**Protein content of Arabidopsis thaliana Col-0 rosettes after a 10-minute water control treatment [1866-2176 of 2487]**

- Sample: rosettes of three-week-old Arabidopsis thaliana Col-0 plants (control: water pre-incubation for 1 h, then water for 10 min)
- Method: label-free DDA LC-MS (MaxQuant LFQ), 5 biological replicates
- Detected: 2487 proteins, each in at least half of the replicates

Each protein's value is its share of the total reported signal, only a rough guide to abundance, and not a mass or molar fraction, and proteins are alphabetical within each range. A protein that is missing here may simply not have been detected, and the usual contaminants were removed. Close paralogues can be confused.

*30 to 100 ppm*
- 4CLL9 (4-coumarate--CoA ligase-like 9) [Q84P23]
- AAO (L-ascorbate oxidase) [Q8LPL3]
- ABCF4 (ABC transporter F family member 4) [Q9M1H3]
- ABCI21 (ABC transporter I family member 21) [Q9XF19]
- ACP1 (Acyl carrier protein 1, chloroplastic) [P11829]
- AGAL2 (Alpha-galactosidase 2) [Q8RX86]
- AHA1/AHA2 (ATPase 1, plasma membrane-type) [P20649]
- AHP2 (Histidine-containing phosphotransfer protein 2) [Q9ZNV8]
- AIG2C (Protein AIG2 C) [Q9MBH1]
- AKR4C8 (Aldo-keto reductase family 4 member C8) [O80944]
- ALPHA-ADR (AP-2 complex subunit alpha-1) [Q8LPL6]
- AOC2 (Allene oxide cyclase 2, chloroplastic) [Q9LS02]
- AP1M2 (AP-1 complex subunit mu-2) [O22715]
- APL2 (Glucose-1-phosphate adenylyltransferase large subunit 2, chloroplastic) [P55230]
- APR1 (5'-adenylylsulfate reductase 1, chloroplastic) [P92979]
- ARP4 (Actin-related protein 4) [Q84M92]
- ASNAP2 (Alpha-soluble NSF attachment protein 2) [Q9SPE6]
- At1g14650 (Probable splicing factor 3A subunit 1) [Q8RXF1]
- At1g15730 (At1g15730/F7H2_7) [AT1G15730]
- AT1G15820.1 (light harvesting complex photosystem II subunit 6)
- At1g18270 (Ketose-bisphosphate aldolase class-II family protein) [AT1G18270]
- At1g18440 (Peptidyl-tRNA hydrolase, chloroplastic) [Q8GW64]
- At1g22430 (Alcohol dehydrogenase-like 1) [Q9SK86]
- At1g27020 (2-oxoadipate dioxygenase/decarboxylase) [AT1G27020]
- At1g28600 (GDSL esterase/lipase At1g28600) [Q94F40]
- At1g33040 (Nascent polypeptide-associated complex subunit alpha-like protein 5) [Q8LGC6]
- AT1G34220.2
- At1g35340 (ATP-dependent protease La (LON) domain protein) [AT1G35340]
- At1g43860 (At1g43860) [AT1G43860]
- At1g44835 (YbaK/aminoacyl-tRNA synthetase-associated domain-containing protein) [AT1G44835]
- At1g60070 (AP-1 complex subunit gamma-2) [Q9ZUI6]
- At1g64710 (Alcohol dehydrogenase-like 4) [Q8VZ49]
- At1g66130 (NAD(P)-binding Rossmann-fold superfamily protein) [AT1G66130]
- At1g73180 (Eukaryotic translation initiation factor 2A) [AT1G73180]
- At1g77670 (At1g77670) [AT1G77670]
- At1g77710 (Ubiquitin-fold modifier 1) [Q9CA23]
- At2g03430 (Putative ankyrin) [AT2G03430]
- At2g20280 (Zinc finger CCCH domain-containing protein 21) [Q9SK74]
- At2g25280 (Protein MEMO1) [AT2G25280]
- At2g25430 (Putative clathrin assembly protein At2g25430) [Q8LF20]
- At2g25970 (K Homology domain-containing protein) [AT2G25970]
- At2g37240 (Thioredoxin-like protein AAED1, chloroplastic) [Q9ZUU2]
- At2g37690 (phosphoribosylaminoimidazole carboxylase) [AT2G37690]
- AT2G47960.1
- At3g02200 (Eukaryotic translation initiation factor 3 subunit M) [AT3G02200]
- At3g07660 (Flocculation protein (DUF1296)) [AT3G07660]
- AT3G11450.1 (ZUOTIN-RELATED FACTOR 1a, gonidialess A/Zuotin related factor A1)
- At3g11930 (UspA domain-containing protein) [AT3G11930]
- AT3G13060 (evolutionarily conserved C-terminal region 5)
- At3g15090 (AT3g15090/K15M2_24) [AT3G15090]
- At3g16760 (At3g16760) [AT3G16760]
- At3g26720 (Alpha-mannosidase At3g26720) [P94078]
- AT3G27160.1 (GLUCOSE HYPERSENSITIVE 1, LOW PHOTOSYNTHETIC EFFICIENCY2)
- At3g45770 (Enoyl-[acyl-carrier-protein] reductase, mitochondrial) [Q8LCU7]
- At3g48460 (GDSL esterase/lipase At3g48460) [Q9STM6]
- AT3G54760 (RNA recognition motif-containing protein 1)
- At3g60440 (Phosphoglycerate mutase family protein) [AT3G60440]
- AT3G61540.1 (prolyl aminopeptidase 2)
- At4g01883 (Coenzyme Q-binding protein COQ10 START domain-containing protein) [AT4G01883]
- AT4G02120.1 (CTP synthase 3)
- At4g02480 (Uncharacterized protein At4g02480) [AT4G02480]
- At4g02580 (NADH dehydrogenase [ubiquinone] flavoprotein 2, mitochondrial) [O22769]
- At4g03020 (Transducin family protein) [AT4G03020]
- At4g16800 (Probable enoyl-CoA hydratase 2, mitochondrial) [F4JML5]
- At4g24350 (Phosphorylase superfamily protein) [AT4G24350]
- At4g26860 (Pyridoxal phosphate homeostasis protein) [AT4G26860]
- At4g26870 (Aspartate--tRNA ligase 1, cytoplasmic) [Q8H104]
- At4g29750 (CRM domain-containing protein) [AT4G29750]
- At4g33640 (Costars family protein At4g33640) [Q8LBN7]
- At4g35360 (Pantothenate kinase) [AT4G35360]
- At4g36390 (CDK5RAP1-like protein) [Q8H0V1]
- AT4G37210 (NUCLEAR AUTOANTIGENIC SPERM PROTEIN)
- AT5G01650 (MIF/D-DT-like 2)
- At5g07030 (Peptidase A1 domain-containing protein) [AT5G07030]
- At5g08530 (NADH dehydrogenase [ubiquinone] flavoprotein 1, mitochondrial) [Q9FNN5]
- At5g11680 (Classical AGP protein) [AT5G11680]
- At5g13560 (At5g13560) [AT5G13560]
- At5g17000 (2-alkenal reductase [NAD(P)(+)]) [AT5G17000]
- At5g24460 (Uncharacterized protein) [AT5G24460]
- At5g27450 (Mevalonate kinase) [P46086]
- At5g35170 (Adenylate kinase 5, chloroplastic) [Q8VYL1]
- At5g37475 (Eukaryotic translation initiation factor 3 subunit J) [AT5G37475]
- At5g42770 ((thale cress) hypothetical protein) [AT5G42770]
- At5g46070 (GUANYLATE-BINDING PROTEIN-LIKE 3) [AT5G46070]
- At5g48370 (HotDog ACOT-type domain-containing protein) [AT5G48370]
- At5g58770 (Dehydrodolichyl diphosphate synthase 2) [Q56Y11]
- At5g59480 (Putative ripening-related protein-like) [AT5G59480]
- At5g61510 (Probable quinone oxidoreductase) [AT5G61510]
- At5g67150 (HXXXD-type acyl-transferase family protein) [AT5G67150]
- ATAB2 (Protein TAB2 homolog, chloroplastic) [Q9SFB3]
- atpE (ATP synthase epsilon chain, chloroplastic) [P09468]
- AXR1 (NEDD8-activating enzyme E1 regulatory subunit AXR1) [P42744]
- BIG3 (Brefeldin A-inhibited guanine nucleotide-exchange protein 3) [Q9LPC5]
- BOU (Mitochondrial carnitine/acylcarnitine carrier-like protein) [Q93XM7]
- BRO1 (Vacuolar-sorting protein BRO1) [F4HXZ1]
- BSL2 (Serine/threonine-protein phosphatase BSL2) [Q9SJF0]
- CAD1 (Probable cinnamyl alcohol dehydrogenase 1) [Q9CAI3]
- CBSCBS2 (SNF1-related protein kinase regulatory subunit gamma-1-like) [Q9CAR3]
- CCR4-1 (Carbon catabolite repressor protein 4 homolog 1) [Q8W0Z9]
- CIPK26 (CBL-interacting serine/threonine-protein kinase 26) [Q84VQ3]
- CLPD (Chaperone protein ClpD, chloroplastic) [P42762]
- CLPP2 (ATP-dependent Clp protease proteolytic subunit 2, mitochondrial) [Q9FN42]
- CML13 (Probable calcium-binding protein CML13) [Q94AZ4]
- CPN60B3 (Chaperonin 60 subunit beta 3, chloroplastic) [C0Z361]
- CPN60B4 (Chaperonin 60 subunit beta 4, chloroplastic) [Q9C667]
- CRT3 (Calreticulin-3) [O04153]
- CS26 (S-sulfo-L-cysteine synthase (O-acetyl-L-serine-dependent), chloroplastic) [O22682]
- CSE (Caffeoylshikimate esterase) [Q9C942]
- CSN6A (COP9 signalosome complex subunit 6a) [Q8W206]
- CYP18-2 (Peptidyl-prolyl cis-trans isomerase CYP18-2) [Q9SIH1]
- CYSD2 (Bifunctional L-3-cyanoalanine synthase/cysteine synthase D2) [Q9SXS7]
- DAAT (D-amino-acid transaminase, chloroplastic) [Q8L493]
- DCI1 (Delta(3,5)-Delta(2,4)-dienoyl-CoA isomerase, peroxisomal) [Q9FHR8]
- DEGP7 (Protease Do-like 7) [Q8RY22]
- DJ1E (DJ-1 protein homolog E) [Q9ZV19]
- DPE1 (4-alpha-glucanotransferase DPE1, chloroplastic/amyloplastic) [Q9LV91]
- EBM (Mannosylglycoprotein endo-beta-mannosidase) [Q75W54]
- EIF4E1 (Eukaryotic translation initiation factor 4E-1) [O23252]
- EPSIN1 (Clathrin interactor EPSIN 1) [Q8VY07]
- ERF1-3 (Eukaryotic peptide chain release factor subunit 1-3) [P35614]
- FHY (Bifunctional riboflavin kinase/FMN phosphatase) [Q84MD8]
- FIP1 (GEM-like protein 1) [Q9SE96]
- FPGS2 (Folylpolyglutamate synthase) [F4J2K2]
- FTSZ2-2 (Cell division protein FtsZ homolog 2-2, chloroplastic) [Q9LXJ0]
- FUC95A (Alpha-L-fucosidase 2) [Q8L7W8]
- FYPP1/FYPP3 (Phytochrome-associated serine/threonine-protein phosphatase 1) [Q9SX52]
- GBSS1 (Granule-bound starch synthase 1, chloroplastic/amyloplastic) [Q9MAQ0]
- GGP3 (Gamma-glutamyl peptidase 3) [Q9M0A5]
- GLCNAC1PUT1/GLCNAC1PUT2 (UDP-N-acetylglucosamine diphosphorylase 1) [Q940S3]
- GLU2 (Ferredoxin-dependent glutamate synthase 2, chloroplastic) [Q9T0P4]
- GRXS14 (Monothiol glutaredoxin-S14, chloroplastic) [Q84Y95]
- GSTU27 (Glutathione S-transferase U27) [Q9LZG7]
- HAG2 (Histone acetyltransferase type B catalytic subunit) [Q9FJT8]
- HISN3 (1-(5-phosphoribosyl)-5-[(5-phosphoribosylamino)methylideneamino] imidazole-4-carboxamide isomerase HISN3, chloroplastic) [O82782]
- ILA (Protein ILITYHIA) [F4I893]
- ISA2 (Isoamylase 2, chloroplastic) [Q8L735]
- LACS2 (Long chain acyl-CoA synthetase 2) [Q9XIA9]
- LON1 (Lon protease homolog 1, mitochondrial) [P93655]
- LSH10/LSH5/LSH1/… (Protein LIGHT-DEPENDENT SHORT HYPOCOTYLS 10) [Q9S7R3]
- MCCB (Methylcrotonoyl-CoA carboxylase beta chain, mitochondrial) [Q9LDD8]
- MES18 (Methylesterase 18) [Q9LVL9]
- MOCS2 (Molybdopterin synthase catalytic subunit) [O22827]
- MPPalpha1/MPPalpha2 (Probable mitochondrial-processing peptidase subunit alpha-1, mitochondrial) [Q9ZU25]
- MSRB1 (Peptide methionine sulfoxide reductase B1, chloroplastic) [Q9C8M2]
- MTK (Methylthioribose kinase) [Q9C6D2]
- MURE (UDP-N-acetylmuramoyl-L-alanyl-D-glutamate--2,6-diaminopimelate ligase MurE homolog, chloroplastic) [F4I3P9]
- NBP35 (Cytosolic Fe-S cluster assembly factor NBP35) [Q8H1Q2]
- NCA1 (Protein NCA1) [Q9M2V1]
- NCER2 (Neutral ceramidase 2) [Q304B9]
- NIFU1 (NifU-like protein 1, chloroplastic) [Q93W77]
- NSI (GCN5-related N-acetyltransferase 2, chloroplastic) [Q7X9V3]
- NUDT2 (Nudix hydrolase 2) [Q94B74]
- OEP161 (Outer envelope pore protein 16-1, chloroplastic) [Q9ZV24]
- OTU2 (OVARIAN TUMOR DOMAIN-containing deubiquitinating enzyme 2) [Q9LPT6]
- P2 (NADP-dependent alkenal double bond reductase P2) [Q39173]
- PAHX (Phytanoyl-CoA dioxygenase) [Q9ZVF6]
- PAI1/PAI2 (N-(5'-phosphoribosyl)anthranilate isomerase 1, chloroplastic) [Q42440]
- PAL3 (Phenylalanine ammonia-lyase 3) [P45725]
- PDF1A (Peptide deformylase 1A, chloroplastic/mitochondrial) [Q9FV53]
- PFD2 (Prefoldin subunit 2) [Q9LJ98]
- PFK3 (ATP-dependent 6-phosphofructokinase 3) [Q94AA4]
- PME51 (Probable pectinesterase/pectinesterase inhibitor 51) [Q9LXD9]
- PRP19A (Pre-mRNA-processing factor 19 homolog 1) [Q94BR4]
- PRS3 (Ribose-phosphate pyrophosphokinase 3, chloroplastic) [Q93Z66]
- PSAN (Photosystem I reaction center subunit N, chloroplastic) [P49107]
- PSB27-2 (Photosystem II D1 precursor processing protein PSB27-H2, chloroplastic) [Q9ZVZ9]
- PUR3 (Phosphoribosylglycinamide formyltransferase, chloroplastic) [P52422]
- PUX1 (Plant UBX domain-containing protein 1) [Q9LK22]
- RCE1 (NEDD8-conjugating enzyme Ubc12) [Q9SDY5]
- RD21B (Probable cysteine protease RD21B) [Q9FMH8]
- RGTA1 (Geranylgeranyl transferase type-2 subunit alpha 1) [Q8VYB7]
- RLPH2 (Tyrosine-protein phosphatase RLPH2) [Q9SR62]
- RPI4 (Probable ribose-5-phosphate isomerase 4, chloroplastic) [Q9FI13]
- RPL26B (Large ribosomal subunit protein uL24y) [Q9FJX2]
- RPL36AA (Large ribosomal subunit protein eL42z/eL42y) [O23290]
- RPN2B (26S proteasome non-ATPase regulatory subunit 1 homolog B) [Q9MAT0]
- RPN3B (26S proteasome non-ATPase regulatory subunit 3 homolog B) [Q9LQR8]
- RPN9A (26S proteasome non-ATPase regulatory subunit 13 homolog A) [Q8RWF0]
- RPP0C (Large ribosomal subunit protein uL10x) [P57691]
- RPS9M (Small ribosomal subunit protein uS9m) [Q8L6Z4]
- RZ1A (Glycine-rich RNA-binding protein RZ1A) [Q9LIN3]
- SDC (Serine decarboxylase) [Q9MA74]
- SEC23B (Protein transport protein SEC23 B) [Q8H0S3]
- SMD1B (Small nuclear ribonucleoprotein SmD1b) [Q9SY09]
- SMD3B (Small nuclear ribonucleoprotein SmD3b) [Q9LM92]
- SOT17 (Cytosolic sulfotransferase 17) [Q9FZ80]
- SRK2B (Serine/threonine-protein kinase SRK2B) [Q9C958]
- SRP-54C (Signal recognition particle subunit SRP54 3) [P49967]
- TAF15B (Transcription initiation factor TFIID subunit 15b) [Q94KD0]
- TIF3H1 (Eukaryotic translation initiation factor 3 subunit H) [Q9C5Z2]
- TIP41L (TIP41-like protein) [Q8VXY4]
- TOL3 (TOM1-like protein 3) [Q9LPL6]
- TPS7 (Probable alpha,alpha-trehalose-phosphate synthase [UDP-forming] 7) [Q9LMI0]
- UBC2/UBC1 (Ubiquitin-conjugating enzyme E2 2) [P42745]
- UGT71B7 (UDP-glycosyltransferase 71B7) [Q9LSY5]
- UGT75C1 (UDP-glycosyltransferase 75C1) [Q0WW21]
- UGT92A1 (UDP-glycosyltransferase 92A1) [Q9LXV0]
- UPL1 (E3 ubiquitin-protein ligase UPL1) [Q8GY23]
- VIPP1 (Membrane-associated protein VIPP1, chloroplastic) [O80796]
- VPS26A (Vacuolar protein sorting-associated protein 26A) [Q9FJD0]
- XTH8 (Probable xyloglucan endotransglucosylase/hydrolase protein 8) [Q8L9A9]

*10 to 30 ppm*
- ACP2 (Acyl carrier protein 2, chloroplastic) [P25701]
- ARP2 (Large ribosomal subunit protein uL3y) [P22738]
- At1g04290 ((thale cress) hypothetical protein) [AT1G04290]
- At1g06960 (U2 small nuclear ribonucleoprotein B'' 2) [Q8H1S6]
- At1g07700 (Thioredoxin-like 4, chloroplastic) [Q9C5C5]
- At1g22630 (Uncharacterized protein) [AT1G22630]
- At1g23180 (ARM repeat superfamily protein) [AT1G23180]
- AT1G28680 (COUMARIN SYNTHASE)
- At1g30470 (SIT4 phosphatase-associated family protein) [AT1G30470]
- At1g31730 (AP-4 complex subunit epsilon) [Q8L7A9]
- At1g36280 (Adenylosuccinate lyase) [AT1G36280]
- At1g60690 (Probable aldo-keto reductase 3) [O22707]
- At1g69250 (Uncharacterized protein) [AT1G69250]
- At2g24580 (Probable sarcosine oxidase) [Q9SJA7]
- At2g26230 (Uricase) [O04420]
- At2g33840 (Tyrosine--tRNA ligase 1, cytoplasmic) [Q8S9J2]
- AT2G34420.1 (PHOTOSYSTEM II LIGHT HARVESTING COMPLEX GENE 1.5, photosystem II light harvesting complex gene B1B2)
- At2g40730 (cytoplasmic tRNA export protein) [AT2G40730]
- At2g44760 (Dihydroorotate dehydrogenase (DUF3598)) [AT2G44760]
- At3g45190 (SIT4 phosphatase-associated family protein) [AT3G45190]
- At3g53970 (Probable proteasome inhibitor) [Q9M330]
- AT3G55220.1 (spliceosome-associated protein 130 b, Arabidopsis thaliana spliceosome-associated protein 130 b)
- AT3G59870.1
- At4g01130 (GDSL esterase/lipase At4g01130) [Q9M153]
- AT4G13350 (NSP (nuclear shuttle protein)-interacting GTPase)
- AT4G22720.2
- AT5G08060.1
- At5g11580 (Regulator of chromosome condensation (RCC1) family protein) [AT5G11580]
- AT5G11720.1 (alpha-glucosidase)
- At5g14790 (TOG domain-containing protein) [AT5G14790]
- At5g16730 (WEB family protein At5g16730, chloroplastic) [Q9LFE4]
- At5g19370 (Rhodanese-like/PpiC domain-containing protein 12, chloroplastic) [Q93WI0]
- At5g20950 (Beta-D-glucan exohydrolase-like protein) [AT5G20950]
- At5g35680 (Eukaryotic translation initiation factor 4C) [AT5G35680]
- AT5G40490.1 (RNA-binding glycine-rich protein D5)
- At5g44320 (Eukaryotic translation initiation factor 3 subunit D) [AT5G44320]
- At5g46420 (Uncharacterized protein At5g46420) [AT5G46420]
- AT5G57960.1
- At5g64250 (Uncharacterized protein) [AT5G64250]
- At5g65750 (2-oxoglutarate dehydrogenase, E1 component) [AT5G65750]
- BCHC2 (BEACH domain-containing protein C2) [F4IG73]
- BOLA1 (Protein BOLA1, chloroplastic) [Q682I1]
- CBSX2 (CBS domain-containing protein CBSX2, chloroplastic) [Q9C5D0]
- CCS (Copper chaperone for superoxide dismutase, chloroplastic/cytosolic) [Q9LD47]
- CHMP1B (ESCRT-related protein CHMP1B) [Q9SSM4]
- CM1 (Chorismate mutase 1, chloroplastic) [P42738]
- CML12 (Calmodulin-like protein 12) [P25071]
- CSI1 (Protein CELLULOSE SYNTHASE INTERACTIVE 1) [F4IIM1]
- CTPA1 (Carboxyl-terminal-processing peptidase 1, chloroplastic) [F4KHG6]
- D14 (Strigolactone esterase D14) [Q9SQR3]
- DLD (D-lactate dehydrogenase [cytochrome], mitochondrial) [Q94AX4]
- DRP1E (Phragmoplastin DRP1E) [Q9FNX5]
- ECHIA (Probable enoyl-CoA hydratase 1, peroxisomal) [Q6NL24]
- ENO3 (Cytosolic enolase 3) [Q9ZW34]
- EXO (Protein EXORDIUM) [Q9ZPE7]
- EXO70A1 (Exocyst complex component EXO70A1) [Q9LZD3]
- FAMT (Farnesoic acid carboxyl-O-methyltransferase) [Q9FYC4]
- FD2 (Ferredoxin-2, chloroplastic) [P16972]
- FPGS1 (Folylpolyglutamate synthase) [F4K2A1]
- FPS2 (Farnesyl pyrophosphate synthase 2) [Q43315]
- G6PD2 (Glucose-6-phosphate 1-dehydrogenase 2, chloroplastic) [Q9FY99]
- GC6 (Golgin candidate 6) [B0F9L4]
- GLTP1 (Glycolipid transfer protein 1) [O22797]
- GPX2 (Probable glutathione peroxidase 2) [O04922]
- HSP90-4 (Heat shock protein 90-4) [O03986]
- LHCB5 (Chlorophyll a-b binding protein CP26, chloroplastic) [Q9XF89]
- MAGO (Protein mago nashi homolog) [O23676]
- MAP1A (Methionine aminopeptidase 1A) [Q9SLN5]
- MES10 (Methylesterase 10) [Q8S9K8]
- MOR1 (Protein MOR1) [Q94FN2]
- MOS14 (Transportin MOS14) [Q8GUL2]
- MPT3 (Mitochondrial phosphate carrier protein 3, mitochondrial) [Q9FMU6]
- MS3 (5-methyltetrahydropteroyltriglutamate--homocysteine methyltransferase 3, chloroplastic) [Q0WNZ5]
- MSRA3 (Peptide methionine sulfoxide reductase A3) [Q9LY14]
- MTN1 (5'-methylthioadenosine nucleosidase) [Q9T0I8]
- NAI2 (TSA1-like protein) [Q9LSB4]
- NAP1;1 (Nucleosome assembly protein 1;1) [Q9SZI2]
- NEET (CDGSH iron-sulfur domain-containing protein NEET) [Q9FLI7]
- NOP5-2 (Probable nucleolar protein 5-2) [Q9MAB3]
- NRPB3 (DNA-directed RNA polymerases II, IV and V subunit 3) [Q39211]
- PDX12 (Pyridoxal 5'-phosphate synthase-like subunit PDX1.2) [Q9ZNR6]
- PGLP2 (Phosphoglycolate phosphatase 2) [Q8GWU0]
- PP2AB2 (Serine/threonine protein phosphatase 2A 55 kDa regulatory subunit B beta isoform) [Q39247]
- PRORP1 (Proteinaceous RNase P 1, chloroplastic/mitochondrial) [Q66GI4]
- PRS1/PRS2 (Ribose-phosphate pyrophosphokinase 1, chloroplastic) [Q42581]
- PUB1 (Probable ubiquitin conjugation factor E4) [Q9LF41]
- PUMY (Pseudouridine-5'-phosphate glycosidase) [Q84K35]
- PYD3 (Beta-ureidopropionase) [Q8H183]
- RFS6 (Probable galactinol--sucrose galactosyltransferase 6) [Q8RX87]
- RPI2 (Probable ribose-5-phosphate isomerase 2) [Q9ZU38]
- RPN9B (26S proteasome non-ATPase regulatory subunit 13 homolog B) [Q8GYA6]
- rpoB (DNA-directed RNA polymerase subunit beta) [P50546]
- RPT2 (Root phototropism protein 2) [Q682S0]
- SBT2.6/SBT2.5 (Subtilisin-like protease SBT2.6) [Q9SZV5]
- SCP2 (Sterol carrier protein 2) [Q9FMN0]
- SEC23A (Protein transport protein SEC23 A) [Q84WV4]
- SGT1A (Protein SGT1 homolog A) [Q9SUR9]
- SNAT2 (GCN5-related N-acetyltransferase 1, chloroplastic) [Q9C666]
- SWO1 (Protein SWOLLEN 1) [F4JP43]
- TDX (TPR repeat-containing thioredoxin TDX) [Q8VWG7]
- TH1 (Thiamine biosynthetic bifunctional enzyme TH1, chloroplastic) [Q5M731]
- TIC110 (Protein TIC110, chloroplastic) [Q8LPR9]
- TRM9 (tRNA (carboxymethyluridine(34)-5-O)-methyltransferase) [Q94A09]
- TRS130 (Trafficking protein particle complex II-specific subunit 130 homolog) [F4K0C4]
- UBC36 (Ubiquitin-conjugating enzyme E2 36) [Q9FZ48]
- UCH2 (Ubiquitin carboxyl-terminal hydrolase 2) [O04482]
- UGD1 (UDP-glucose 6-dehydrogenase 1) [Q9FZE1]
- UGT76E11 (UDP-glycosyltransferase 76E11) [Q9SNB1]
- UXS5 (UDP-glucuronic acid decarboxylase 5) [Q9SN95]
- XYLA (Xylose isomerase) [Q9FKK7]